pdxT Pyridoxal 5'-phosphate synthase subunit PdxT, Streptomyces coelicolor

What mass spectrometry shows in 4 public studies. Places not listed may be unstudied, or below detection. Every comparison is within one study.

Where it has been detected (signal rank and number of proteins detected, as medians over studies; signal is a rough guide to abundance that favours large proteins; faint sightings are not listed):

- cultured cells: #990 of 1700 (3 studies, 680 to 1100)

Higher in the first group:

- strain 2H1I vs wild type [Streptomyces coelicolor colonies grown on SFM agar]: 3.2-fold (n=3)
- strain 9H1A vs wild type [Streptomyces coelicolor colonies grown on SFM agar]: 3.9-fold (n=3)